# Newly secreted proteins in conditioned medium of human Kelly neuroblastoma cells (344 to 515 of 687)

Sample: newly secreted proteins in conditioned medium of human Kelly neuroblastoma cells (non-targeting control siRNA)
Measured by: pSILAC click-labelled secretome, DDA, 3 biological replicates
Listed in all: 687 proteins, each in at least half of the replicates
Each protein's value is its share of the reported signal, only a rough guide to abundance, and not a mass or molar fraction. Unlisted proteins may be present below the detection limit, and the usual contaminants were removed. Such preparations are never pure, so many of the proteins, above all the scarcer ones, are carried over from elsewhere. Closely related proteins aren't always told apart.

| rank | gene name | description | amount (ppm) | annotated in |
| --- | --- | --- | --- | --- |
| 344 | HNRNPH1 | Heterogeneous nuclear ribonucleoprotein H | 38 | nucleus and nucleoplasm |
| 345 | SEZ6 | Seizure protein 6 homolog | 38 | cell membrane |
| 346 | GFRA2 | GDNF family receptor alpha-2 | 38 | cell membrane |
| 347 | SPOCK3 | Testican-3 | 38 | secreted and extracellular space |
| 348 | HDGF | Hepatoma-derived growth factor | 38 | nucleus and cytoplasm |
| 349 | TMED4 | Transmembrane emp24 domain-containing protein 4 | 36 | endoplasmic reticulum |
| 350 | CAPRIN1 | Caprin-1 | 36 | cytoplasm and cytoplasmic ribonucleoprotein granule |
| 351 | HINT1 | Adenosine 5'-monophosphoramidase HINT1 | 36 | cytoplasm and nucleus |
| 352 | TIMM13 | Mitochondrial import inner membrane translocase subunit Tim13 | 36 | mitochondrion |
| 353 | YWHAH | 14-3-3 protein eta | 36 |  |
| 354 | MKI67 | Proliferation marker protein Ki-67 | 35 | chromosome and nucleus |
| 355 | HNRNPAB | Heterogeneous nuclear ribonucleoprotein A/B | 35 | nucleus and cytoplasm |
| 356 | ALDOC | Fructose-bisphosphate aldolase C | 35 |  |
| 357 | COL18A1 | Collagen alpha-1(XVIII) chain | 35 | secreted and extracellular space |
| 358 | MCM3 | DNA replication licensing factor MCM3 | 35 | nucleus and chromosome |
| 359 | ALK | ALK tyrosine kinase receptor | 35 | cell membrane |
| 360 | PSMA6 | Proteasome subunit alpha type-6 | 35 | cytoplasm and nucleus |
| 361 | DHX9 | ATP-dependent RNA helicase A | 34 | nucleus and nucleoplasm |
| 362 | CNTN2 | Contactin-2 | 34 | cell membrane |
| 363 | C1QL4 | Complement C1q-like protein 4 | 34 | secreted |
| 364 | CCT4 | T-complex protein 1 subunit delta | 34 | cytoplasm and melanosome |
| 365 | HGF | Hepatocyte growth factor | 34 |  |
| 366 | CCT3 | T-complex protein 1 subunit gamma | 34 | cytoplasm |
| 367 | GALNT7 | N-acetylgalactosaminyltransferase 7 | 33 | Golgi |
| 368 | UBA1 | Ubiquitin-like modifier-activating enzyme 1 | 33 | cytoplasm and mitochondrion |
| 369 | CDC42 | Cell division control protein 42 homolog | 33 | cell membrane and cytoplasm |
| 370 | B4GALT3 | Beta-1,4-galactosyltransferase 3 | 33 | Golgi |
| 371 | UBQLN1 | Ubiquilin-1 | 33 | cytoplasm and nucleus |
| 372 | MMP15 | Matrix metalloproteinase-15 | 33 | membrane |
| 373 | DBN1 | Drebrin | 33 | cytoplasm and cell projection |
| 374 | PRNP | Major prion protein | 33 | cell membrane and Golgi |
| 375 | B4GAT1 | Beta-1,4-glucuronyltransferase 1 | 32 | Golgi |
| 376 | WFIKKN1 | WAP, Kazal, immunoglobulin, Kunitz and NTR domain-containing protein 1 | 32 | secreted |
| 377 | MAP1LC3B2 | Microtubule-associated protein 1 light chain 3 beta 2 | 32 | cytoplasmic vesicle and autophagosome membrane |
| 378 | PLOD1 | Procollagen-lysine,2-oxoglutarate 5-dioxygenase 1 | 32 | rough endoplasmic reticulum membrane |
| 379 | PPP2R1A | Serine/threonine-protein phosphatase 2A 65 kDa regulatory subunit A alpha isoform | 32 | cytoplasm and nucleus |
| 380 | MGAT5 | Alpha-1,6-mannosylglycoprotein 6-beta-N-acetylglucosaminyltransferase A | 31 | Golgi and secreted |
| 381 | SRSF2 | Serine/arginine-rich splicing factor 2 | 31 | nucleus and nucleoplasm |
| 382 | TGFB2 | Transforming growth factor beta-2 proprotein | 31 | secreted and extracellular space |
| 383 | PITPNB | Phosphatidylinositol transfer protein beta isoform | 31 | Golgi and endoplasmic reticulum |
| 384 | WFIKKN2 | WAP, Kazal, immunoglobulin, Kunitz and NTR domain-containing protein 2 | 31 | secreted |
| 385 | RAD23B | UV excision repair protein RAD23 homolog B | 31 | nucleus and cytoplasm |
| 386 | CELSR2 | Cadherin EGF LAG seven-pass G-type receptor 2 | 31 | cell membrane |
| 387 | PACSIN2 | Protein kinase C and casein kinase substrate in neurons protein 2 | 30 | cytoplasm and cytoskeleton |
| 388 | GLUL | Glutamine synthetase | 30 | cytoplasm and cytosol |
| 389 | PSMA1 | Proteasome subunit alpha type-1 | 30 | cytoplasm and nucleus |
| 390 | MORF4L2 | Mortality factor 4-like protein 2 | 30 | nucleus |
| 391 | CLIC4 | Chloride intracellular channel protein 4 | 30 | cytoplasm and cytoskeleton |
| 392 | EIF4G1 | Eukaryotic translation initiation factor 4 gamma 1 | 30 | cytoplasm and nucleus |
| 393 | TPM3 | Tropomyosin alpha-3 chain | 30 | cytoplasm and cytoskeleton |
| 394 | GPX3 | Glutathione peroxidase 3 | 30 | secreted |
| 395 | NICOL1 | NELL2-interacting cell ontogeny regulator 1 | 30 | secreted and cytoplasm |
| 396 | SPOCK2 | Testican-2 | 30 | secreted and extracellular space |
| 397 | NRCAM | Neuronal cell adhesion molecule | 29 | cell membrane and cell projection |
| 398 | EPHB3 | Ephrin type-B receptor 3 | 29 | cell membrane and cell projection |
| 399 | GPC1 | Glypican-1 | 29 | cell membrane and endosome |
| 400 | ADAM22 | Disintegrin and metalloproteinase domain-containing protein 22 | 29 | cell membrane and cell projection |
| 401 | HNRNPR | Heterogeneous nuclear ribonucleoprotein R | 29 | nucleus and microsome |
| 402 | LMNB1 | Lamin-B1 | 28 | nucleus |
| 403 | ADAMTS17 | A disintegrin and metalloproteinase with thrombospondin motifs 17 | 28 | secreted and extracellular space |
| 404 | AKR1B1 | Aldo-keto reductase family 1 member B1 | 28 | cytoplasm |
| 405 | PABPC1 | Polyadenylate-binding protein 1 | 28 | cytoplasm and stress granule |
| 406 | RAN | GTP-binding nuclear protein Ran | 27 | nucleus and cytoplasm |
| 407 | RNASET2 | Ribonuclease T2 | 27 | secreted and lysosome |
| 408 | IPO5 | Importin-5 | 27 | cytoplasm and nucleus |
| 409 | QSOX2 | Sulfhydryl oxidase 2 | 27 | membrane and secreted |
| 410 | CSNK2B | Casein kinase II subunit beta | 27 | nucleus |
| 411 | PPIA | Peptidyl-prolyl cis-trans isomerase A | 27 | cytoplasm and secreted |
| 412 | GPC6 | Glypican-6 | 26 | cell membrane and secreted |
| 413 | CSTB | Cystatin-B | 26 | cytoplasm and nucleus |
| 414 | MARCKS | Myristoylated alanine-rich C-kinase substrate | 25 | cell membrane and cytoplasm |
| 415 | NASP | Nuclear autoantigenic sperm protein | 25 | cytoplasm and nucleus |
| 416 | CNBP | CCHC-type zinc finger nucleic acid binding protein | 25 | nucleus and cytoplasm |
| 417 | CORO1C | Coronin-1C | 25 | cell membrane and cell projection |
| 418 | SGCE | Epsilon-sarcoglycan | 25 | cell membrane and sarcolemma |
| 419 | SF3A3 | Splicing factor 3A subunit 3 | 25 | nucleus |
| 420 | MMP16 | Matrix metalloproteinase-16 | 25 | cell membrane and secreted |
| 421 | ITM2B | Integral membrane protein 2B | 25 | Golgi and cell membrane |
| 422 | PFDN5 | Prefoldin subunit 5 | 25 | nucleus and cytoplasm |
| 423 | SUCO | SUN domain-containing ossification factor | 25 | rough endoplasmic reticulum membrane |
| 424 | TUBB4B | Tubulin beta-4B chain | 25 | cytoplasm and cytoskeleton |
| 425 | GOLIM4 | Golgi integral membrane protein 4 | 24 | Golgi and endosome membrane |
| 426 | PRTG | Protogenin | 24 | membrane |
| 427 | HYOU1 | Hypoxia up-regulated protein 1 | 24 | endoplasmic reticulum |
| 428 | TH | Tyrosine 3-monooxygenase | 24 | cytoplasm and perinuclear region |
| 429 | CRH | Corticoliberin | 24 | secreted |
| 430 | LCP1 | Plastin-2 | 24 | cytoplasm and cytoskeleton |
| 431 | DSC2 | Desmocollin-2 | 23 | cell membrane and cell junction |
| 432 | MDH2 | Malate dehydrogenase, mitochondrial | 23 | mitochondrion |
| 433 | UBE2S | Ubiquitin-conjugating enzyme E2 S | 23 |  |
| 434 | INHBA | Inhibin beta A chain | 23 | secreted |
| 435 | SERBP1 | SERPINE1 mRNA-binding protein 1 | 23 | cytoplasm and nucleus |
| 436 | MTPN | Myotrophin | 23 | cytoplasm and nucleus |
| 437 | PNP | Purine nucleoside phosphorylase | 23 | cytoplasm |
| 438 | PVR | Poliovirus receptor | 22 | cell membrane and secreted |
| 439 | CKAP5 | Cytoskeleton-associated protein 5 | 22 | cytoplasm and cytoskeleton |
| 440 | TPST1 | Protein-tyrosine sulfotransferase 1 | 22 | Golgi |
| 441 | CNTFR | Ciliary neurotrophic factor receptor subunit alpha | 22 | cell membrane |
| 442 | ENAH | Protein enabled homolog | 22 | cytoplasm and cytoskeleton |
| 443 | EEF1A2 | Elongation factor 1-alpha 2 | 22 | endoplasmic reticulum |
| 444 | RAD21 | Double-strand-break repair protein rad21 homolog | 21 | nucleus and chromosome |
| 445 | NUTF2 | Nuclear transport factor 2 | 21 | cytoplasm and cytosol |
| 446 | VWA1 | von Willebrand factor A domain-containing protein 1 | 21 | secreted and extracellular space |
| 447 | RHOA | Transforming protein RhoA | 21 | cell membrane and cytoplasm |
| 448 | TCN2 | Transcobalamin-2 | 20 | secreted |
| 449 | EP300 | Histone acetyltransferase p300 | 20 | cytoplasm and nucleus |
| 450 | NECTIN2 | Nectin-2 | 20 | cell membrane |
| 451 | SRSF6 | Serine/arginine-rich splicing factor 6 | 20 | nucleus |
| 452 | TGFB3 | Transforming growth factor beta-3 proprotein | 20 | secreted and extracellular space |
| 453 | SEZ6L2 | Seizure 6-like protein 2 | 20 | cell membrane and endoplasmic reticulum |
| 454 | PSME3 | Proteasome activator complex subunit 3 | 20 | nucleus and cytoplasm |
| 455 | PTPRS | Receptor-type tyrosine-protein phosphatase S | 20 | cell membrane and cell projection |
| 456 | RBM39 | RNA-binding protein 39 | 20 | nucleus |
| 457 | ARHGAP36 | Rho GTPase-activating protein 36 | 20 |  |
| 458 | MSN | Moesin | 20 | cell membrane and cytoplasm |
| 459 | ANGPTL2 | Angiopoietin-related protein 2 | 19 | secreted |
| 460 | HSPA5 | Endoplasmic reticulum chaperone BiP | 19 | endoplasmic reticulum and melanosome |
| 461 | EIF3CL | Eukaryotic translation initiation factor 3 subunit C-like protein | 19 | cytoplasm |
| 462 | UBAP2L | Ubiquitin-associated protein 2-like | 19 | nucleus and chromosome |
| 463 | RELT | Tumor necrosis factor receptor superfamily member 19L | 19 | cell membrane and cytoplasm |
| 464 | IGDCC3 | Immunoglobulin superfamily DCC subclass member 3 | 18 | membrane |
| 465 | TPD52L2 | Tumor protein D54 | 18 |  |
| 466 | H3C15 | Histone H3.2 | 18 | nucleus and chromosome |
| 467 | HSPH1 | Heat shock protein 105 kDa | 18 | cytoplasm |
| 468 | MAT2A | S-adenosylmethionine synthase isoform type-2 | 18 |  |
| 469 | JPT1 | Jupiter microtubule associated homolog 1 | 18 | nucleus and cytoplasm |
| 470 | ULBP2 | UL16-binding protein 2 | 18 | cell membrane and endoplasmic reticulum |
| 471 | FSCN1 | Fascin | 18 | cytoplasm and cytosol |
| 472 | LRRC4B | Leucine-rich repeat-containing protein 4B | 17 | membrane and presynaptic cell membrane |
| 473 | VBP1 | Prefoldin subunit 3 | 17 | cytoplasm and nucleus |
| 474 | XYLT1 | Xylosyltransferase 1 | 17 | Golgi and secreted |
| 475 | CNN3 | Calponin-3 | 17 |  |
| 476 | IGF2R | Cation-independent mannose-6-phosphate receptor | 17 | Golgi and endosome membrane |
| 477 | MAP1B | Microtubule-associated protein 1B | 17 | cytoplasm and cytoskeleton |
| 478 | PPIB | Peptidyl-prolyl cis-trans isomerase B | 17 | virion and endoplasmic reticulum |
| 479 | ROBO1 | Roundabout homolog 1 | 16 | cell membrane and cell projection |
| 480 | PPT2 | Lysosomal thioesterase PPT2 | 16 | lysosome |
| 481 | PDCD5 | Programmed cell death protein 5 | 16 |  |
| 482 | CDC37 | Hsp90 co-chaperone Cdc37 | 16 | cytoplasm |
| 483 | EIF3I | Eukaryotic translation initiation factor 3 subunit I | 16 | cytoplasm |
| 484 | AP2B1 | AP-2 complex subunit beta | 16 | cell membrane and membrane |
| 485 | LIMA1 | LIM domain and actin-binding protein 1 | 16 | cytoplasm and cell junction |
| 486 | EIF5 | Eukaryotic translation initiation factor 5 | 16 | cytoplasm |
| 487 | RAC1 | Ras-related C3 botulinum toxin substrate 1 | 16 | cell membrane and melanosome |
| 488 | RUVBL1 | RuvB-like 1 | 16 | nucleus and nucleoplasm |
| 489 | CCT7 | T-complex protein 1 subunit eta | 16 | cytoplasm |
| 490 | HGS | Hepatocyte growth factor-regulated tyrosine kinase substrate | 15 | cytoplasm and early endosome membrane |
| 491 | GLO1 | Lactoylglutathione lyase | 15 |  |
| 492 | SEMA6A | Semaphorin-6A | 15 | cell membrane |
| 493 | COL4A1 | Collagen alpha-1(IV) chain | 15 | secreted and extracellular space |
| 494 | G3BP2 | Ras GTPase-activating protein-binding protein 2 | 15 | cytoplasm and stress granule |
| 495 | C1QTNF4 | Complement C1q tumor necrosis factor-related protein 4 | 15 | secreted |
| 496 | PFDN1 | Prefoldin subunit 1 | 14 |  |
| 497 | HS6ST1 | Heparan-sulfate 6-O-sulfotransferase 1 | 14 | membrane |
| 498 | CSTF2 | Cleavage stimulation factor subunit 2 | 14 | nucleus |
| 499 | B3GAT3 | Galactosylgalactosylxylosylprotein 3-beta-glucuronosyltransferase 3 | 14 | Golgi |
| 500 | RAE1 | mRNA export factor RAE1 | 14 | cytoplasm and nucleus |
| 501 | KHSRP | Far upstream element-binding protein 2 | 14 | nucleus and cytoplasm |
| 502 | CRABP1 | Cellular retinoic acid-binding protein 1 | 14 | cytoplasm |
| 503 | ACTC1 | Actin, alpha cardiac muscle 1 | 14 | cytoplasm and cytoskeleton |
| 504 | ATF6 | Cyclic AMP-dependent transcription factor ATF-6 alpha | 14 | endoplasmic reticulum and Golgi |
| 505 | RANGAP1 | Ran GTPase-activating protein 1 | 14 | cytoplasm and nucleus |
| 506 | HNRNPM | Heterogeneous nuclear ribonucleoprotein M | 14 | nucleus and nucleolus |
| 507 | MOB1B | MOB kinase activator 1B | 14 | cytoplasm and nucleus |
| 508 | NUDT9 | ADP-ribose pyrophosphatase, mitochondrial | 14 | mitochondrion |
| 509 | EFNB1 | Ephrin-B1 | 14 | cell membrane and membrane raft |
| 510 | PPP2CB | Serine/threonine-protein phosphatase 2A catalytic subunit beta isoform | 14 | cytoplasm and nucleus |
| 511 | FASN | Fatty acid synthase | 13 | cytoplasm and melanosome |
| 512 | LOXL2 | Lysyl oxidase homolog 2 | 13 | secreted and extracellular space |
| 513 | NUMA1 | Nuclear mitotic apparatus protein 1 | 13 | nucleus and nucleoplasm |
| 514 | TUBB3 | Tubulin beta-3 chain | 13 | cytoplasm and cytoskeleton |
| 515 | EPRS1 | Bifunctional glutamate/proline--tRNA ligase | 13 | cytoplasm and cytosol |